Escherichia coli mdtA (Multidrug resistance protein MdtA) [P76397]

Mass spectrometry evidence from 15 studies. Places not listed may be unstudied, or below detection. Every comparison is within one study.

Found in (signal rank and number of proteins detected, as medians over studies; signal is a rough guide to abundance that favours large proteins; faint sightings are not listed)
cultured cells (Escherichia coli with Escherichia virus T7)	no. 1000 of 2700 (1 study)
cultured cells	no. 1300 of 2200 (10 studies, middle half 1200 to 1500)

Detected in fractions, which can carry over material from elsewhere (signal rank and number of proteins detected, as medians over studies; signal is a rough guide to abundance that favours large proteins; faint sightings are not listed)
cultured cells, membrane vesicles, gradient fraction 4	no. 400 of 2000 (1 study)
cultured cells, membrane vesicles, gradient fraction 5	no. 420 of 2000 (1 study)
cultured cells, membrane vesicles, gradient fraction 3	no. 390 of 1600 (1 study)
cultured cells, membrane vesicles, gradient fraction 6	no. 460 of 2000 (1 study)
cultured cells, membrane vesicles, gradient fraction 7	no. 540 of 2000 (1 study)
cultured cells, membranes	no. 540 of 2000 (1 study)

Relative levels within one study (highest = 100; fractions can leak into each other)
fractions of cultured cells: membrane vesicles, gradient fraction 4 100, membrane vesicles, gradient fraction 3 86, membrane vesicles, gradient fraction 5 85, membrane vesicles, gradient fraction 6 71, down to membrane vesicles 41

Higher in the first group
fur deletion vs wild type, anaerobic growth — uropathogenic Escherichia coli CFT073 cells grown in MOPS glucose minimal medium — 3.2x (n=3)
fur ryhB double deletion vs wild type, anaerobic growth — uropathogenic Escherichia coli CFT073 cells grown in MOPS glucose minimal medium — 4.4x (n=3)
fur ryhB double deletion vs wild type, aerobic growth — uropathogenic Escherichia coli CFT073 cells grown in MOPS glucose minimal medium — 3.6x (n=3)
fur deletion vs wild type, anaerobic growth — Escherichia coli K-12 MG1655 cells grown in MOPS glucose minimal medium — 2.6x (n=3); this study has 4 more such comparisons
early stationary phase vs exponential phase — Escherichia coli K-12 DH5α cells grown in M9LB medium — 1.5x (n=3)
tolC ybjP double deletion vs wild type, exponential phase — Escherichia coli BW25113 cells grown in Mueller Hinton broth, exponential phase — 6.8x (n=3)
tolC ybjP double deletion vs wild type, stationary phase — Escherichia coli BW25113 cells grown in Mueller Hinton broth, stationary phase — 1.6x (n=3)

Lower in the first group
norvaline added vs no addition, editing-deficient IleRS with clpB deletion — Escherichia coli K-12 cells — 1.7x (n=4)
norvaline added vs no addition, editing-deficient IleRS — Escherichia coli K-12 cells — 1.5x (n=4)
hfq deletion vs wild type — Escherichia coli K-12 MG1655 cells grown in Gutnick minimal medium and nitrogen-starved for 24 h — 2x (n=3)

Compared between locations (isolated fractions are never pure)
Tris/Triton X-100-soluble fraction vs Tris-soluble fraction — Escherichia coli K-12 MG1655 cells grown in LB to early stationary phase — quantified only in Triton-soluble (n=3)